Protein composition of wild-type Porphyromonas gingivalis W83 grown on blood agar (1 to 375 of 1126)

Porphyromonas gingivalis is a gram-negative, anaerobic bacterium of the mouth that is linked to periodontitis and needs hemin for growth. Wild-type W83 cells were grown on blood agar plates under anaerobic conditions, harvested, lysed whole and analysed by TMT-labelled shotgun proteomics.

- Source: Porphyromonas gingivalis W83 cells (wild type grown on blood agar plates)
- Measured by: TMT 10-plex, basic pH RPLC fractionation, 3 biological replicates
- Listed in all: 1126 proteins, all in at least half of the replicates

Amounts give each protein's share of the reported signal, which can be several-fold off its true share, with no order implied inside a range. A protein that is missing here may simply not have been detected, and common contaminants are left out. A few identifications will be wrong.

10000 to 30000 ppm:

| gene | name |
| --- | --- |
| gdh | NAD-specific glutamate dehydrogenase |
| hagE | Hemagglutinin protein HagE |
| pckA | Phosphoenolpyruvate carboxykinase (ATP) |
| ragA | RagA protein |

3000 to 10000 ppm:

| gene | protein name |
| --- | --- |
| abfD | 4-hydroxybutyryl-CoA dehydratase |
| acpP | Acyl carrier protein |
| dnaK | Chaperone protein DnaK |
| dpp11 | Dipeptidyl peptidase 11 |
| dps | DNA protection during starvation protein |
| fda | Fructose-bisphosphate aldolase class 1 |
| groEL | Chaperonin GroEL |
| hagA | Hemagglutinin A |
| hutU | Urocanate hydratase |
| ompH-2 | Cationic outer membrane protein OmpH |
| pepD-2 | Aminoacyl-histidine dipeptidase |
| PG_0196 | Peptidase, M16 family |
| PG_0548 | Pyruvate-flavodoxin oxidoreductase |
| PG_0694 | Outer membrane protein 40 |
| PG_0695 | Outer membrane protein 41 |
| PG_0853 | DNA-binding protein, histone-like family |
| PG_0933 | Translation elongation factor G, putative |
| PG_1004 | Prolyl oligopeptidase family protein |
| PG_1210 | Peptidase, M24 family |
| PG_1260 | Anaerobic ribonucleoside-triphosphate reductase, putative |
| PG_1279 | D-isomer specific 2-hydroxyacid dehydrogenase family protein |
| PG_1424 | Peptidylarginine deiminase |
| PG_2017 | Type I-PGING CRISPR-associated protein Cas7/Csp1 |
| pnp | Polyribonucleotide nucleotidyltransferase |
| pruA | Delta-1-pyrroline-5-carboxylate dehydrogenase |
| ragB | Lipoprotein RagB |
| rgpB | Gingipain R2 |
| rplL | Large ribosomal subunit protein bL12 |
| rpmI | Large ribosomal subunit protein bL35 |
| rpoB | DNA-directed RNA polymerase subunit beta |
| rpoC | DNA-directed RNA polymerase subunit beta' |
| secA | Protein translocase subunit SecA |
| serC | Phosphoserine aminotransferase |
| sodB | Superoxide dismutase [Mn/Fe] |
| tuf | Elongation factor Tu |

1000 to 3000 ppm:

| symbol | description |
| --- | --- |
| 4hbD | NAD-dependent 4-hydroxybutyrate dehydrogenase |
| acdA | Acyl-CoA dehydrogenase, short-chain specific |
| ackA | Acetate kinase |
| argS | Arginine--tRNA ligase |
| asnS | Asparagine--tRNA ligase |
| aspS | Aspartate--tRNA ligase |
| carB | Carbamoyl-phosphate synthase (glutamine-hydrolyzing) |
| clpB | Chaperone protein ClpB |
| cydA | Cytochrome d ubiquinol oxidase, subunit I |
| dapA | 4-hydroxy-tetrahydrodipicolinate synthase |
| dcp-1 | Peptidyl-dipeptidase Dcp |
| dcp-2 | Peptidyl-dipeptidase Dcp |
| deoC | Deoxyribose-phosphate aldolase |
| dpp | Dipeptidyl aminopeptidase IV |
| eno | Enolase |
| etfA-1 | Electron transfer flavoprotein, alpha subunit |
| etfA-2 | Electron transfer flavoprotein, alpha subunit |
| etfB-1 | Electron transfer flavoprotein, beta subunit |
| etfB-2 | Electron transfer flavoprotein, beta subunit |
| fabF | 3-oxoacyl-[acyl-carrier-protein] synthase 2 |
| fabH | Beta-ketoacyl-[acyl-carrier-protein] synthase III |
| fbp | Fructose-1,6-bisphosphatase class 3 |
| fetB | Heme-binding protein FetB |
| fhs | Formate--tetrahydrofolate ligase |
| fkpA | Peptidyl-prolyl cis-trans isomerase |
| folD | Bifunctional protein FolD |
| frdA | Fumarate reductase, flavoprotein subunit |
| frdB | Fumarate reductase, iron-sulfur protein |
| frr | Ribosome-recycling factor |
| ftn | Ferritin |
| fumB | Fumarate hydratase class I |
| fusA | Elongation factor G |
| gapA | Glyceraldehyde-3-phosphate dehydrogenase |
| gcvP | Glycine dehydrogenase (aminomethyl-transferring) |
| glnS | Glutamine--tRNA ligase |
| glyA | Serine hydroxymethyltransferase |
| gpmA | 2,3-bisphosphoglycerate-dependent phosphoglycerate mutase |
| gpsA | Glycerol-3-phosphate dehydrogenase |
| groES | Co-chaperonin GroES |
| grpE | Protein GrpE |
| gyrA | DNA gyrase subunit A |
| hisS | Histidine--tRNA ligase |
| hmuY | HmuY protein |
| htpG | Chaperone protein HtpG |
| hup-1 | DNA-binding protein HU |
| hup-2 | DNA-binding protein HU |
| hutH | Histidine ammonia-lyase |
| ileS | Isoleucine--tRNA ligase |
| ilvE | Branched-chain amino acid aminotransferase |
| infB | Translation initiation factor IF-2 |
| iorA | Indolepyruvate oxidoreductase subunit IorA |
| kbl | 2-amino-3-ketobutyrate coenzyme A ligase |
| lon | Lon protease |
| lpxC/fabZ | Bifunctional enzyme LpxC/FabZ |
| mdh | Malate dehydrogenase |
| metG | Methionine--tRNA ligase |
| metK | S-adenosylmethionine synthase |
| mgl | L-methionine gamma-lyase |
| mltG | Endolytic murein transglycosylase |
| mmdA | Methylmalonyl-CoA decarboxylase, alpha subunit |
| mmdC | Methylmalonyl-CoA decarboxylase, gamma subunit |
| murA | UDP-N-acetylglucosamine 1-carboxyvinyltransferase |
| mutA | Methylmalonyl-CoA mutase small subunit |
| mutB | Methylmalonyl-CoA mutase large subunit |
| nahA | Beta-hexosaminidase |
| nqrC | Na(+)-translocating NADH-quinone reductase subunit C |
| nrd | Vitamin B12-dependent ribonucleotide reductase |
| nusA | Transcription termination/antitermination protein NusA |
| ompH-1 | Cationic outer membrane protein OmpH |
| panD | Aspartate 1-decarboxylase |
| pdxJ | Pyridoxine 5'-phosphate synthase |
| pepC | Aminopeptidase C |
| pepD-1 | Aminoacyl-histidine dipeptidase |
| pepO | Endopeptidase PepO |
| pepT | Peptidase T |
| PG_0056 | Uncharacterized protein |
| PG_0064 | Heavy metal efflux pump, CzcA family |
| PG_0093 | HlyD family secretion protein |
| PG_0094 | Outer membrane efflux protein, putative |
| PG_0226 | Transglutaminase-related protein |
| PG_0231 | DUF1343 domain-containing protein |
| PG_0232 | Zinc carboxypeptidase, putative |
| PG_0241 | Lipoprotein, putative |
| PG_0245 | Universal stress protein family |
| PG_0249 | Oxaloacetate decarboxylase, putative |
| PG_0258 | ABC transporter, ATP-binding protein |
| PG_0293 | Secretion activator protein, putative |
| PG_0304 | Electron transport complex subunit C |
| PG_0310 | Nitroreductase family protein |
| PG_0325 | Cyclodeaminase/cyclohydrolase domain-containing protein |
| PG_0329 | Formiminotransferase-cyclodeaminase-related protein |
| PG_0330 | DNA-binding protein, histone-like family |
| PG_0338 | Uncharacterized protein |
| PG_0356 | SIMPL domain-containing protein |
| PG_0386 | Site-specific recombinase, phage integrase family/ribosomal subunit interface protein |
| PG_0410 | Uncharacterized protein |
| PG_0415 | Peptidylprolyl isomerase |
| PG_0421 | Putative auto-transporter adhesin head GIN domain-containing protein |
| PG_0429 | Pyruvate synthase |
| PG_0436 | Capsular polysaccharide transport protein, putative |
| PG_0443 | Hemagglutinin-related protein |
| PG_0449 | TPR domain protein |
| PG_0452 | Peptidylprolyl isomerase |
| PG_0490 | Membrane protein, putative |
| PG_0491 | Dipeptidyl-peptidase |
| PG_0513 | YicC family protein |
| PG_0528 | Amidophosphoribosyltransferase, putative |
| PG_0538 | Outer membrane efflux protein |
| PG_0553 | Extracellular protease, putative |
| PG_0558 | Purine nucleoside phosphorylase |
| PG_0561 | Peptidase, M20/M25/M40 family |
| PG_0613 | Uncharacterized protein |
| PG_0614 | Uncharacterized protein |
| PG_0616 | Thioredoxin, putative |
| PG_0648 | Iron compound ABC transporter, periplasmic iron compound-binding protein, putative |
| PG_0654 | Secretion system C-terminal sorting domain-containing protein |
| PG_0668 | TonB-dependent receptor |
| PG_0686 | Diguanylate cyclase |
| PG_0698 | Lipoprotein, putative |
| PG_0706 | DUF306 domain-containing protein |
| PG_0708 | Peptidyl-prolyl cis-trans isomerase |
| PG_0724 | Prolyl oligopeptidase family protein |
| PG_0762 | Trigger factor, putative |
| PG_0775 | Acyl-CoA dehydrogenase family protein |
| PG_0779 | Biopolymer transporter ExbD |
| PG_0780 | Biopolymer transporter ExbD |
| PG_0782 | MotA/TolQ/ExbB proton channel family protein |
| PG_0785 | TonB protein, putative |
| PG_0804 | Flavodoxin |
| PG_0848 | Nucleotidyl transferase AbiEii/AbiGii toxin family protein |
| PG_0857 | Transcriptional regulator, putative |
| PG_0890 | Alkaline phosphatase, putative |
| PG_0929 | Uncharacterized protein |
| PG_0945 | ABC transporter, permease protein, putative |
| PG_0982 | TPR domain protein |
| PG_0987 | DUF4252 domain-containing protein |
| PG_1013 | Acetyl-CoA hydrolase/transferase family protein |
| PG_1028 | TPR domain protein |
| PG_1030 | T9SS C-terminal target domain-containing protein |
| PG_1037 | SWIM-type domain-containing protein |
| PG_1058 | OmpA family protein |
| PG_1060 | Carboxyl-terminal protease |
| PG_1069 | Alcohol dehydrogenase, zinc-containing, putative |
| PG_1084 | Thioredoxin family protein |
| PG_1130 | TPR domain protein |
| PG_1189 | DUF349 domain-containing protein |
| PG_1209 | DUF4301 domain-containing protein |
| PG_1230 | Peptidase M3A/M3B catalytic domain-containing protein |
| PG_1271 | Acetylornithine aminotransferase, putative |
| PG_1280 | DUF1015 domain-containing protein |
| PG_1313 | Dipeptidase-related protein |
| PG_1323 | PhoH family protein |
| PG_1327 | Aminotransferase, putative |
| PG_1328 | CoA ligase family protein |
| PG_1341 | SPOR domain-containing protein |
| PG_1352 | Polyketide cyclase |
| PG_1356 | Uncharacterized protein |
| PG_1372 | Uncharacterized protein |
| PG_1382 | Porin |
| PG_1385 | TPR domain protein |
| PG_1401 | Beta-eliminating lyase |
| PG_1414 | TonB-dependent receptor plug domain-containing protein |
| PG_1430 | TPR domain protein |
| PG_1492 | GLPGLI family protein |
| PG_1493 | TonB-dependent receptor |
| PG_1504 | NAD dependent protein |
| PG_1544 | UPF0246 protein PG_1544 |
| PG_1591 | Restriction endonuclease type I HsdR N-terminal domain-containing protein |
| PG_1604 | Immunoreactive 84 kDa antigen PG93 |
| PG_1616 | Succinate dehydrogenase/fumarate reductase cytochrome b subunit |
| PG_1625 | Secreted protein |
| PG_1651 | TPR domain protein |
| PG_1653 | Thioesterase domain-containing protein |
| PG_1704 | Thiol:disulfide interchange protein dsbD, putative |
| PG_1715 | Outer membrane protein beta-barrel domain-containing protein |
| PG_1754 | Conserved domain protein |
| PG_1788 | Cysteine peptidase, putative |
| PG_1795 | Uncharacterized protein |
| PG_1798 | Immunoreactive 46 kDa antigen PG99 |
| PG_1801 | V-type ATPase, subunit E, putative |
| PG_1816 | NAD(P)H dehydrogenase, quinone family, putative |
| PG_1847 | Endoribonuclease L-PSP, putative |
| PG_1858 | Flavodoxin |
| PG_1881 | Minor fimbrium subunit Mfa1 C-terminal domain-containing protein |
| PG_1972 | Hemagglutinin protein HagB |
| PG_1975 | Hemagglutinin protein HagC |
| PG_1985 | CRISPR-associated protein, TM1792 family |
| PG_1986 | CRISPR-associated protein, TM1793 family |
| PG_1987 | CRISPR-associated protein, TM1811 family |
| PG_1988 | Uncharacterized protein |
| PG_2018 | Type I-PGING CRISPR-associated protein Cas8c/Csp2 |
| PG_2019 | Type I-PGING CRISPR-associated protein Cas5p |
| PG_2020 | CRISPR-associated protein, TM1814 family |
| PG_2029 | DUF5117 domain-containing protein |
| PG_2044 | C4-type zinc ribbon domain-containing protein |
| PG_2050 | YtxH domain-containing protein |
| PG_2055 | Dihydroorotate dehydrogenase family protein |
| PG_2082 | POT family protein |
| PG_2083 | DUF4831 domain-containing protein |
| PG_2149 | Outer membrane protein beta-barrel domain-containing protein |
| PG_2167 | Immunoreactive 53 kDa antigen PG123 |
| PG_2204 | Alpha-2-macroglobulin domain-containing protein |
| PG_2207 | Conserved domain protein |
| ppdK | Pyruvate, phosphate dikinase |
| prs | Ribose-phosphate pyrophosphokinase |
| psd | Phosphatidylserine decarboxylase proenzyme |
| pta | Phosphotransacetylase |
| ptpA | Prolyl tripeptidyl peptidase |
| purA | Adenylosuccinate synthetase |
| purE | N5-carboxyaminoimidazole ribonucleotide mutase |
| purL | Phosphoribosylformylglycinamidine synthase |
| pyrF | Orotidine 5'-phosphate decarboxylase |
| queA | S-adenosylmethionine:tRNA ribosyltransferase-isomerase |
| rbr | Rubrerythrin |
| recA | Protein RecA |
| rfbA | Glucose-1-phosphate thymidylyltransferase |
| rho | Transcription termination factor Rho |
| ribBA | Riboflavin biosynthesis protein RibBA |
| ribE | Riboflavin synthase, alpha subunit |
| rny | Ribonuclease Y |
| rplA | Large ribosomal subunit protein uL1 |
| rplB | Large ribosomal subunit protein uL2 |
| rplC | Large ribosomal subunit protein uL3 |
| rplD | Large ribosomal subunit protein uL4 |
| rplF | Large ribosomal subunit protein uL6 |
| rplJ | Ribosomal protein L10 |
| rplK | Large ribosomal subunit protein uL11 |
| rplU | Large ribosomal subunit protein bL21 |
| rplX | Large ribosomal subunit protein uL24 |
| rplY | Large ribosomal subunit protein bL25 |
| rpoA | DNA-directed RNA polymerase subunit alpha |
| rprY | DNA-binding response regulator RprY |
| rpsA | 30S ribosomal protein S1 |
| rpsB | Small ribosomal subunit protein uS2 |
| rpsC | Small ribosomal subunit protein uS3 |
| rpsD | Small ribosomal subunit protein uS4 |
| rpsG | Small ribosomal subunit protein uS7 |
| rpsH | Small ribosomal subunit protein uS8 |
| rpsJ | Small ribosomal subunit protein uS10 |
| rpsN | Small ribosomal subunit protein uS14 |
| rpsP | Small ribosomal subunit protein bS16 |
| rpsQ | Small ribosomal subunit protein uS17 |
| secDF | Multifunctional fusion protein |
| serB | Phosphoserine phosphatase |
| slyD | Peptidyl-prolyl cis-trans isomerase |
| sppA | Signal peptide peptidase SppA, 67K type |
| ssb | Single-stranded DNA-binding protein |
| tal | Probable transaldolase |
| thrS | Threonine--tRNA ligase |
| tkt | Transketolase |
| topA | DNA topoisomerase 1 |
| tpiA | Triosephosphate isomerase |
| tpx | Probable thiol peroxidase |
| trx | Thioredoxin |
| trxB | Thioredoxin reductase |
| tsf | Elongation factor Ts |
| vacB | Ribonuclease R |

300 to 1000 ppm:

| gene name | protein |
| --- | --- |
| alaS | Alanine--tRNA ligase |
| aroA | 3-phosphoshikimate 1-carboxyvinyltransferase |
| aspA | Aspartate ammonia-lyase |
| atpA | V-type ATP synthase alpha chain |
| atpD | V-type ATPase, subunit D |
| carA | Carbamoyl-phosphate synthase small chain |
| cas3 | CRISPR-associated helicase Cas3 |
| clpX | ATP-dependent Clp protease ATP-binding subunit ClpX |
| ctfA | Butyrate-acetoacetate CoA-transferase, subunit A |
| def | Peptide deformylase |
| fabD | Malonyl CoA-acyl carrier protein transacylase |
| guaB | Inosine-5'-monophosphate dehydrogenase |
| gyrB | DNA gyrase subunit B |
| hpt | Hypoxanthine phosphoribosyltransferase |
| htrA | HtrA protein |
| lysS | Lysine--tRNA ligase |
| malP | Maltodextrin phosphorylase |
| menB | 1,4-dihydroxy-2-naphthoyl-CoA synthase |
| mrp | Iron-sulfur cluster carrier protein |
| mrr | Mrr restriction system protein |
| nagB | Glucosamine-6-phosphate deaminase |
| nusG | Transcription termination/antitermination protein NusG |
| omp28 | Outer membrane lipoprotein Omp28 |
| pgk | Phosphoglycerate kinase |
| pgm | Phosphomannomutase |
| PG_0280 | ABC transporter, permease protein, putative |
| PG_0290 | Gliding motility protein GldM |
| PG_0360 | LemA protein |
| PG_0437 | Polysaccharide export protein, BexD/CtrA/VexA family |
| PG_0444 | Oligopeptide transporter, OPT family |
| PG_0539 | Efflux transporter, MFP component, RND family |
| PG_0540 | AcrB/AcrD/AcrF family protein |
| PG_0631 | MotA/TolQ/ExbB proton channel family protein |
| PG_0664 | Glycosyl hydrolase family 109 protein |
| PG_0712 | PAS fold-4 domain-containing protein |
| PG_0717 | Lipoprotein, putative |
| PG_0784 | Polyprenyl synthetase |
| PG_0789 | B3/B4 tRNA-binding domain-containing protein |
| PG_0928 | Response regulator |
| PG_0958 | Ribonuclease BN, putative |
| PG_1010 | ABC transporter, ATP-binding protein |
| PG_1034 | ABC transporter, ATP-binding protein |
| PG_1093 | DUF4827 domain-containing protein |
| PG_1102 | Carboxypeptidase-like regulatory domain-containing protein |
| PG_1145 | Long-chain-fatty-acid--CoA ligase, putative |
| PG_1151 | Alcohol dehydrogenase, iron-containing |
| PG_1291 | phospholipase D |
| PG_1335 | Membrane protein, putative |
| PG_1505 | Radical SAM domain protein |
| PG_1507 | DUF7689 domain-containing protein |
| PG_1648 | RelA/SpoT family protein |
| PG_1652 | TonB-dependent receptor |
| PG_1687 | HIT family protein |
| PG_1802 | DUF2764 domain-containing protein |
| PG_1812 | 2-oxoglutarate oxidoreductase, alpha subunit |
| PG_1829 | Long-chain-fatty-acid--CoA ligase, putative |
| PG_1856 | Cytidine/deoxycytidylate deaminase family protein |
| PG_1899 | TonB-dependent receptor, putative |
| PG_1950 | Membrane protein, putative |
| PG_2010 | Phosphomannomutase, putative |
| PG_2078 | ATPase domain-containing protein |
| PG_2127 | DUF4494 domain-containing protein |
| PG_2144 | DUF2723 domain-containing protein |
| PG_2200 | TPR domain protein |
| PG_2206 | ABC transporter, ATP-binding protein |
| PG_2216 | GLUG domain-containing protein |
| purB | Adenylosuccinate lyase |
| purD | Phosphoribosylamine--glycine ligase |
| rbfA | Ribosome-binding factor A |
| rplQ | Large ribosomal subunit protein bL17 |
| rpmB | Large ribosomal subunit protein bL28 |
| rpmE2 | Large ribosomal subunit protein bL31B |
| rpsL | Small ribosomal subunit protein uS12 |
| rpsM | Small ribosomal subunit protein uS13 |
| rpsO | Small ribosomal subunit protein uS15 |
| rpsR | Small ribosomal subunit protein bS18 |
| sucD | Succinate-semialdehyde dehydrogenase |
| trkA | Potassium uptake protein TrkA |
| yajC | Preprotein translocase, YajC subunit |

Surface virulence factors rank near the top: the hemagglutinins HagE and HagA, the RagA/RagB outer-membrane receptor pair, gingipain R2 and peptidylarginine deiminase. Enzymes of amino-acid and peptide catabolism such as glutamate dehydrogenase, 4-hydroxybutyryl-CoA dehydratase, urocanate hydratase and dipeptidyl peptidases are also prominent, as expected for an asaccharolytic organism that lives on peptides. Because only P. gingivalis sequences were searched, any blood proteins carried over from the plates would not be detected.